**Proteome of Saccharomyces cerevisiae with the FAS2 promoter and 5' UTR swapped versus wild type**

Both the promoter and the 5' untranslated region of FAS2 were replaced with other regulatory sequences. FAS2 encodes the alpha subunit of fatty acid synthase, which assembles with the beta subunit FAS1. The study examines whether such cis-regulatory elements control co-localization of subunit mRNAs and co-translational assembly of the complex. Whole-cell proteomes were compared with a wild-type reference by dimethyl labelling.

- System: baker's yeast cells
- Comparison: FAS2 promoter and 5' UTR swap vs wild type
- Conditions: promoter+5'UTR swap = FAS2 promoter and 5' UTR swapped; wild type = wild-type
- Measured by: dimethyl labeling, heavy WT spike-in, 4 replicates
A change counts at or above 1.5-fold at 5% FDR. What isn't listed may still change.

Of 2068 proteins compared, 42 were higher and 15 lower in “promoter+5'UTR swap” than in “wild type”.

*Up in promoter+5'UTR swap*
- POS5 NADH kinase POS5, mitochondrial — 26x, 3/3 agree
- CUP1-2/CUP1-1 Copper metallothionein 1-2 — 17x, 3/3 agree
- DAP2 Dipeptidyl aminopeptidase B — 4.7x, 4/4 agree
- VMS1 tRNA endonuclease VMS1 — 4.3x, 2/2 agree
- RPL42B/RPL42A Large ribosomal subunit protein eL42B — 3.8x, 4/4 agree
- PRS2 Ribose-phosphate pyrophosphokinase 2 — 3.7x, 3/3 agree
- YGR250C Uncharacterized RNA-binding protein YGR250C — 3.5x, 2/2 agree
- OTU1 Ubiquitin thioesterase OTU1 — 3.2x, 4/4 agree
- COQ5 2-methoxy-6-polyprenyl-1,4-benzoquinol methylase, mitochondrial — 2.8x, 4/4 agree
- LAS17 Proline-rich protein LAS17 — 2.4x, 4/4 agree
- ATF2 Alcohol O-acetyltransferase 2 — 2.4x, 4/4 agree
- VTC5 Vacuole transporter chaperone complex subunit 5 — 2.2x, 4/4 agree
- RNT1 Ribonuclease 3 — 2.1x, 3/3 agree
- MMS2 Ubiquitin-conjugating enzyme variant MMS2 — 2x, 4/4 agree
- SDH8 Succinate dehydrogenase assembly factor 4, mitochondrial — 2x, 4/4 agree
- NQM1 Transaldolase NQM1 — 2x, 4/4 agree
- CCW14 Covalently-linked cell wall protein 14 — 1.9x, 4/4 agree
- GLE2 mRNA export factor GLE2 — 1.9x, 4/4 agree
- TMA20 Translation machinery-associated protein 20 — 1.9x, 4/4 agree
- GYP5 GTPase-activating protein GYP5 — 1.8x, 4/4 agree
- HMT1 Protein arginine N-methyltransferase 1 — 1.8x, 4/4 agree
- MTD1 Methylenetetrahydrofolate dehydrogenase [NAD(+)] — 1.8x, 4/4 agree
- YBR085C-A Uncharacterized protein YBR085C-A — 1.8x, 4/4 agree
- PBI2 Protease B inhibitor 2 — 1.8x, 4/4 agree
- RPB10 DNA-directed RNA polymerases I, II, and III subunit RPABC5 — 1.7x, 3/3 agree
- RPP2A Large ribosomal subunit protein P2A — 1.7x, 4/4 agree
- DUG2 Probable di- and tripeptidase DUG2 — 1.7x, 4/4 agree
- RPL30 Large ribosomal subunit protein eL30 — 1.7x, 4/4 agree
- BUD6 Bud site selection protein 6 — 1.7x, 4/4 agree
- VMA7 V-type proton ATPase subunit F — 1.7x, 4/4 agree
- RPA14 DNA-directed RNA polymerase I subunit RPA14 — 1.7x, 4/4 agree
- DOM34 Protein DOM34 — 1.6x, 3/3 agree
- ATP17 ATP synthase subunit f, mitochondrial — 1.6x, 4/4 agree
- SDT1 Suppressor of disruption of TFIIS — 1.6x, 4/4 agree
- ELP2 Elongator complex protein 2 — 1.6x, 4/4 agree
- RIB4 6,7-dimethyl-8-ribityllumazine synthase — 1.6x, 4/4 agree
- RPC34 DNA-directed RNA polymerase III subunit RPC6 — 1.6x, 4/4 agree
- SDH2 Succinate dehydrogenase [ubiquinone] iron-sulfur subunit, mitochondrial — 1.6x, 4/4 agree
- CAP2 F-actin-capping protein subunit beta — 1.6x, 4/4 agree
- CHZ1 Histone H2A.Z-specific chaperone CHZ1 — 1.5x, 4/4 agree
- PHO3 Constitutive acid phosphatase — 1.5x, 4/4 agree
- SDH3 Succinate dehydrogenase [ubiquinone] cytochrome b subunit, mitochondrial — 1.5x, 4/4 agree

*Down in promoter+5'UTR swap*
- TOS1 Probable circularly permuted 1,3-beta-glucanase TOS1 — 2.2x, 3/3 agree
- YPR114W Uncharacterized TLC domain-containing protein YPR114W — 2.1x, 2/2 agree
- ARG1 Argininosuccinate synthase — 2x, 4/4 agree
- IDP2 Isocitrate dehydrogenase [NADP] cytoplasmic — 1.8x, 4/4 agree
- VTC1 Vacuolar transporter chaperone complex subunit 1 — 1.8x, 2/2 agree
- SUR7 Protein SUR7 — 1.8x, 4/4 agree
- RPL36A Large ribosomal subunit protein eL36A — 1.8x, 2/2 agree
- FAS2 Fatty acid synthase subunit alpha — 1.7x, 4/4 agree
- RPS24B/RPS24A Small ribosomal subunit protein eS24B — 1.6x, 4/4 agree
- HXT1 Low-affinity glucose transporter HXT1 — 1.6x, 4/4 agree
- PLB2 Lysophospholipase 2 — 1.6x, 4/4 agree
- TRM9 tRNA (carboxymethyluridine(34)-5-O)-methyltransferase — 1.6x, 4/4 agree
- CCA1 CCA tRNA nucleotidyltransferase, mitochondrial — 1.6x, 4/4 agree
- STE2 Pheromone alpha factor receptor — 1.5x, 4/4 agree
- TEF1 Elongation factor 1-alpha — 1.5x, 4/4 agree

FAS2 itself is lower in this strain, as expected if the replacement elements drive less expression. The strongest rises are in the mitochondrial NADH kinase POS5 and the copper metallothionein CUP1, which have no obvious link to fatty acid synthesis. The CUP1 locus varies in copy number between yeast isolates, so some changes may reflect differences between strains that arose during construction rather than the swap itself.